# Effect of hippuric acid pre-treatment on lipids of LPS plus IFNγ-stimulated mouse bone marrow-derived macrophages (positive-mode LC-MS/MS)

Mouse bone marrow-derived macrophages were pre-treated with 100 µM hippuric acid and then stimulated with LPS plus IFNγ for 24 hours. They were compared with cells given the same stimulation without hippuric acid. Hippuric acid is a gut microbe-derived aromatic metabolite that the study reports enhances MyD88-dependent inflammatory responses and cholesterol biosynthesis in macrophages.

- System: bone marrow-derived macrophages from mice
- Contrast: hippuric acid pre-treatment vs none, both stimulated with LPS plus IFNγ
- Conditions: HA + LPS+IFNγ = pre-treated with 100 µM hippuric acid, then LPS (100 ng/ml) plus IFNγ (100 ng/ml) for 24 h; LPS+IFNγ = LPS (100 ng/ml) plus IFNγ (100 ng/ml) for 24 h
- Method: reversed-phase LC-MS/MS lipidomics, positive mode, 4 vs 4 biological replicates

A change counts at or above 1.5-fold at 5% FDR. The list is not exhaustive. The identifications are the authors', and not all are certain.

Of 731 compounds compared, 29 were higher and 13 lower in “HA + LPS+IFNγ” than in “LPS+IFNγ”.

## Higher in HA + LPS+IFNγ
- PC 18:1_20:1  32x, 4/4 agree
- PC 16:0_20:2  19x, 4/4 agree
- PC 18:4_18:0  12x, 4/4 agree
- LPC 22:4  3.4x, 4/4 agree
- PE P-16:0_20:4  3.3x, 4/4 agree
- LPC 22:5  2.8x, 4/4 agree
- LPC 22:6  2.6x, 4/4 agree
- LPC 17:1  2.2x, 4/4 agree
- PC O-20:3_22:6  2.1x, 4/4 agree
- SM 40:4;O2  2.1x, 4/4 agree
- Cer 19:2;O2/18:0;O2  2x, 4/4 agree
- Cer 18:1;O3/16:1  1.9x, 4/4 agree
- Cer 18:2;O2/16:1  1.9x, 4/4 agree
- LPC O-14:0  1.9x, 4/4 agree
- LPS 18:0  1.8x, 4/4 agree
- Cer 18:0;O3/17:0  1.8x, 4/4 agree
- Cer 18:1;O2/17:0  1.8x, 4/4 agree
- LPC 18:1  1.8x, 4/4 agree
- PC 18:4_18:1  1.7x, 4/4 agree
- Cer 18:1;O/16:0  1.7x, 4/4 agree
- PC 22:3_20:4  1.6x, 4/4 agree
- PC O-20:4_22:6  1.6x, 4/4 agree
- Cer 18:1;O2/18:0  1.6x, 4/4 agree
- PC O-20:3_20:4  1.6x, 4/4 agree
- Cer 18:0;O3/18:0  1.6x, 4/4 agree
- Cer 18:0;O3/16:0  1.6x, 4/4 agree
- Cer 18:0;O2/16:0  1.6x, 4/4 agree
- PC 20:3_20:4  1.5x, 4/4 agree
- LPC 15:0  1.5x, 4/4 agree

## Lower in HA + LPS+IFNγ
- PC O-16:1_17:0  2.9x, 4/4 agree
- SM 39:4;O3  2.1x, 4/4 agree
- PC 14:0_14:0  1.8x, 4/4 agree
- PC 20:0_22:4  1.6x, 4/4 agree
- PC 20:4_21:1  1.6x, 4/4 agree
- PC 18:2_18:4  1.6x, 4/4 agree
- PC O-18:2_20:1  1.6x, 4/4 agree
- TG 12:0_14:0_14:0  1.6x, 4/4 agree
- TG 16:1_14:0_20:4  1.6x, 4/4 agree
- PE P-16:1_20:4  1.5x, 4/4 agree
- PC O-20:3_18:0  1.5x, 4/4 agree
- PC 14:0_20:4  1.5x, 4/4 agree
- PC 20:5_22:5  1.5x, 4/4 agree

Several of the largest increases, including PC 18:1_20:1, PC 16:0_20:2, PC 18:4_18:0 and the lysophosphatidylcholines LPC 22:5 and 22:6, are species that LPS plus IFNγ strongly depletes. For these rows, hippuric acid partly offsets that loss, leaving levels between stimulated and unstimulated cells rather than raising them above baseline. A group of ceramides also rises modestly, while the stimulation-induced triglyceride accumulation is mostly unchanged.